## Ubl4a Ubiquitin-like protein 4A, Mus musculus (entries 1 to 155 of 311)

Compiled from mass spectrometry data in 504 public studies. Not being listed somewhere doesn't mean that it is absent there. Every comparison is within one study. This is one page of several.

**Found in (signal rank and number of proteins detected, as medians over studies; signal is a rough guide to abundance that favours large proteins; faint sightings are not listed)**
- bone marrow inflammatory monocytes  no. 780 of 6700 (1 study)
- oocytes and preimplantation embryos  no. 540 of 2600 (1 study)
- cortical GFP-negative cells  no. 730 of 4700 (1 study)
- calvarial osteoblasts  no. 760 of 4800 (1 study)
- MIN6 cells  no. 1100 of 8300 (1 study)
- GT1-7 cells  no. 720 of 3700 (1 study)
- small cell lung cancer cells  no. 900 of 5700 (1 study)
- late 2-cell embryo  no. 870 of 5200 (2 studies, 840 to 900)
- MII oocytes  no. 950 of 5200 (3 studies, 800 to 1200)
- hepatoma cells  no. 1200 of 8600 (1 study)
- Th2 cells  no. 1100 of 7100 (1 study)
- spermatocytes  no. 1100 of 7000 (1 study)
- late 1-cell embryo  no. 960 of 5200 (2 studies, 870 to 1100)
- sperm  no. 920 of 4200 (3 studies, 890 to 1900)
- pancreatic cancer cells  no. 1200 of 7100 (1 study)
- embryo  no. 1100 of 5400 (2 studies, 1000 to 1200)
- pancreatic cancer organoids  no. 1100 of 5100 (1 study)
- mast cells  no. 1300 of 6600 (1 study)
- neuroblastoma tumor  no. 1500 of 8200 (2 studies)
- femur  no. 1400 of 6200 (1 study)
- MEF cells  no. 1300 of 5100 (1 study)
- Pfa1 embryonic fibroblasts  no. 800 of 1900 (1 study)
- 4-cell embryo  no. 1100 of 3600 (2 studies, 900 to 1300)
- full-grown oocytes  no. 1100 of 3200 (2 studies, 840 to 1300)
- renal proximal tubule cells  no. 840 of 2000 (1 study)
- spermatogonia  no. 1500 of 5900 (2 studies, 1000 to 1900)
- cardiac outflow tract  no. 1500 of 6200 (1 study)
- pluripotent stem cells  no. 1600 of 7000 (1 study)
- Neuro-2a cells  no. 1400 of 5200 (4 studies, 1200 to 1500)
- somites  no. 1700 of 7500 (1 study)
- anterior presomitic mesoderm  no. 1700 of 7500 (1 study)
- pelvis  no. 1600 of 6100 (1 study)
- cerebellum  no. 1600 of 6000 (7 studies, 1200 to 2800)
- posterior presomitic mesoderm  no. 1800 of 7400 (1 study)
- forearm bone  no. 1700 of 6400 (1 study)
- embryonic cerebral cortex  no. 1600 of 6200 (2 studies, 1600 to 1700)
- CD8+ T cells  no. 1700 of 6600 (11 studies, middle half 1600 to 2500)
- spinal cord neural stem cells  no. 1500 of 5400 (1 study)
- testis  no. 1800 of 7200 (5 studies, 1400 to 2500)
- neocortex  no. 1500 of 5100 (1 study)
- LM3 cells  no. 1600 of 5800 (1 study)
- cortical cultures  no. 1100 of 2700 (2 studies, 650 to 1600)
- dorsal root ganglion  no. 1900 of 7900 (3 studies, 1200 to 3000)
- lens  no. 1200 of 3100 (2 studies, 1100 to 1300)
- BMA3.1A7 cells  no. 1600 of 5500 (1 study)
- head  no. 1700 of 5800 (1 study)
- NSC-34 cells  no. 1800 of 6300 (1 study)
- hypothalamus  no. 1700 of 6200 (6 studies, 1400 to 2600)
- metaphase II oocytes  no. 910 of 1600 (1 study)
- granulosa cells  no. 1300 of 3200 (1 study)
- 1-cell embryo  no. 1000 of 2000 (2 studies, 860 to 1200)
- Pfa1 cells  no. 1500 of 4100 (1 study)
- BV-2 cells  no. 1800 of 6100 (4 studies, 990 to 2700)
- morula  no. 1500 of 4300 (2 studies, 1100 to 1900)
- lung adenocarcinoma cells  no. 1700 of 5500 (1 study)
- intestine  no. 2000 of 7600 (3 studies, 1100 to 2400)
- 8-cell embryo  no. 1100 of 2400 (3 studies, 940 to 1400)
- cortical cultures (Mus musculus with Human alphaherpesvirus 1)  no. 1500 of 4100 (1 study)
- peritoneal macrophages  no. 1900 of 6800 (1 study)
- cortex  no. 1700 of 5400 (2 studies, 950 to 2500)
- skin fibroblasts  no. 1700 of 5400 (1 study)
- peripheral nerve  no. 1300 of 2900 (1 study)
- blood progenitor cells  no. 2100 of 8300 (1 study)
- CD4+ T cells  no. 1900 of 6600 (6 studies, 990 to 4100)
- bEnd.3 cells  no. 1800 of 5300 (2 studies, 1500 to 2000)
- round spermatids  no. 1900 of 6100 (2 studies, 1700 to 2100)
- hematopoietic progenitor cells  no. 2000 of 6600 (1 study)
- reticulocytes  no. 1100 of 2000 (1 study)
- mIMCD-3 cells  no. 1700 of 5100 (2 studies, 1100 to 2400)
- lung tumor  no. 1700 of 5000 (2 studies, 1500 to 1900)
- oocytes  no. 1300 of 2800 (6 studies, 800 to 2200)
- right ventricle  no. 1700 of 4900 (3 studies, 1500 to 1800)
- left ventricle  no. 1700 of 4900 (4 studies, 1400 to 2600)
- ovary  no. 2000 of 6900 (2 studies, 1800 to 2200)
- RAW264.7 cells (Mus musculus with Streptococcus suis)  no. 1300 of 2800 (1 study)
- spinal cord  no. 1500 of 3500 (3 studies, 1300 to 2500)
- NIH-3T3 cells  no. 1700 of 4900 (7 studies, 1200 to 3300)
- blood plasma  no. 1200 of 2400 (1 study)
- spleen  no. 2200 of 8100 (7 studies, 1300 to 2800)
- blastocyst  no. 1700 of 4300 (4 studies, 1200 to 2400)
- 2-cell embryo  no. 1100 of 1800 (2 studies, 860 to 1300)
- spinal cord stem cell cultures  no. 1800 of 4900 (1 study)
- CLU177 cells  no. 1600 of 4100 (1 study)
- primary myoblasts  no. 1800 of 5000 (2 studies, 1400 to 2200)
- cytotoxic T cells  no. 2100 of 6600 (5 studies, 1800 to 2300)
- Y1 cells  no. 1500 of 3400 (1 study)
- tail tendon  no. 1200 of 2300 (1 study)
- cerebral cortex  no. 2100 of 6500 (10 studies, middle half 1600 to 2300)
- C2C12 myotubes  no. 1600 of 3800 (3 studies, 390 to 2400)
- thymus  no. 2300 of 7900 (2 studies, 2100 to 2500)
- inhibitory forebrain neurons  no. 1600 of 3800 (1 study)
- embryonic fibroblasts  no. 2000 of 5500 (23 studies, middle half 1400 to 2300)
- bone marrow  no. 2000 of 5700 (2 studies, 1400 to 2600)
- right atrium  no. 2000 of 5500 (2 studies, 1900 to 2100)
- neural stem cells  no. 1700 of 4000 (3 studies, 1400 to 2000)
- left atrium  no. 2000 of 5300 (2 studies, 1900 to 2100)
- kidney medullary cells  no. 1800 of 4200 (1 study)
- brain  no. 2000 of 5500 (34 studies, middle half 1400 to 2500)
- embryonic stem cells  no. 1900 of 5000 (24 studies, middle half 1300 to 2300)
- cortical astrocytes  no. 2200 of 6500 (1 study)
- gastruloids  no. 2000 of 5000 (1 study)
- AML12 cells  no. 1800 of 4100 (3 studies, 1600 to 2500)
- heart  no. 1800 of 4200 (26 studies, middle half 1500 to 2100)
- immortalized bone marrow-derived macrophages  no. 1900 of 4400 (5 studies, 1600 to 1900)
- mini-oocytes  no. 2200 of 6000 (1 study)
- muscle-tendon junction  no. 1700 of 3400 (1 study)
- Hepa 1-6 cells  no. 2200 of 6100 (2 studies, 1200 to 3300)
- RAW264.7 cells  no. 2100 of 5300 (3 studies, 1900 to 2300)
- back skin  no. 1700 of 3600 (1 study)
- distal colon  no. 2200 of 6000 (1 study)
- hippocampal neurons  no. 2500 of 7300 (2 studies, 2200 to 2700)
- C2C12 cells  no. 2300 of 6100 (2 studies, 1500 to 3000)
- N9 microglia  no. 2300 of 6300 (1 study)
- prostate  no. 1600 of 3100 (2 studies, 1600 to 1700)
- iKras PDAC cells  no. 2100 of 5100 (1 study)
- skeletal muscle  no. 1800 of 3700 (8 studies, middle half 1500 to 2000)
- pancreatic islets  no. 2500 of 7200 (4 studies, 2000 to 4000)
- alveolar macrophages  no. 1900 of 4000 (1 study)
- MPC3 cells  no. 1500 of 2500 (1 study)
- hippocampus  no. 2100 of 4900 (28 studies, middle half 1600 to 2700)
- aorta  no. 1900 of 4200 (2 studies)
- cultured hippocampal neurons  no. 2000 of 4400 (1 study)
- primary hepatocytes  no. 2100 of 4900 (2 studies, 1500 to 2800)
- Hoxb8 progenitor cells  no. 2100 of 4800 (1 study)
- stomach  no. 2700 of 8000 (2 studies, 2300 to 3200)
- soleus muscle  no. 2000 of 4500 (4 studies, 1300 to 2700)
- TtT/GF cells  no. 1300 of 2000 (1 study)
- J774A.1 cells  no. 2400 of 5900 (1 study)
- diaphragm  no. 2400 of 6100 (1 study)
- brown adipose tissue  no. 2400 of 6000 (5 studies, 1400 to 3500)
- colon  no. 2800 of 8200 (4 studies, 1900 to 3500)
- heart left ventricle  no. 1800 of 3500 (2 studies, 1800 to 1900)
- heart infarct border zone  no. 1700 of 2900 (1 study)
- ileum  no. 2400 of 6100 (1 study)
- retina  no. 2200 of 4800 (9 studies, middle half 1700 to 2300)
- 3T3-L1 adipocytes  no. 1700 of 3000 (1 study)
- pancreatic epithelial cells  no. 2300 of 5400 (1 study)
- astrocytes  no. 2600 of 6800 (2 studies, 2300 to 2900)
- gonadal white adipocytes  no. 2800 of 7600 (1 study)
- visceral adipose tissue  no. 2500 of 6300 (2 studies, 2100 to 2900)
- sciatic nerve  no. 2500 of 6400 (5 studies, 1600 to 2700)
- jejunum  no. 2800 of 7600 (2 studies, 2200 to 3400)
- B16-F10 cells  no. 2700 of 7400 (1 study)
- retinal progenitor cells  no. 2200 of 4700 (1 study)
- bone marrow pro/pre-B cells  no. 2100 of 4200 (1 study)
- proximal colon  no. 2500 of 5900 (1 study)
- T-cell blasts  no. 2100 of 4100 (1 study)
- Ba/F3 cells  no. 2400 of 5300 (2 studies, 2000 to 2700)
- AML cells  no. 2400 of 5600 (1 study)
- striatum  no. 2600 of 6100 (6 studies, 2200 to 4500)
- germinal vesicle oocytes  no. 2100 of 3800 (2 studies, 850 to 3300)
- mammary tumor cells  no. 1800 of 2700 (1 study)
- frontal cortex  no. 2500 of 5400 (2 studies, 2300 to 2700)
- subcutaneous adipose tissue  no. 2700 of 6200 (2 studies, 2400 to 2900)
- cortical neurons  no. 2500 of 5500 (7 studies, 1300 to 4600)